== Pdcd6ip Programmed cell death 6-interacting protein, Cricetulus griseus ==

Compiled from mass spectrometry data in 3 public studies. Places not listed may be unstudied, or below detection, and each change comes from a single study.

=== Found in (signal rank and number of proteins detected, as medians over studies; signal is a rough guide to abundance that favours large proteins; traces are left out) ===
CHO cells: #160 of 1100 (1 study)
CHO-K1 cells: #140 of 820 (2 studies, 120 to 160)

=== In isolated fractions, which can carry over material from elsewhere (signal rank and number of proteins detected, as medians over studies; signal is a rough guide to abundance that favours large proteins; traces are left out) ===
CHO-K1 cells, extracellular vesicles: #38 of 280 (1 study)
CHO-K1 cells, microvesicles: #51 of 300 (1 study)

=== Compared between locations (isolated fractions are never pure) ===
Cricetulus griseus CHO-K1 cells | small extracellular vesicles vs soluble host cell protein, late death phase | quantified only in EV late death (n=2)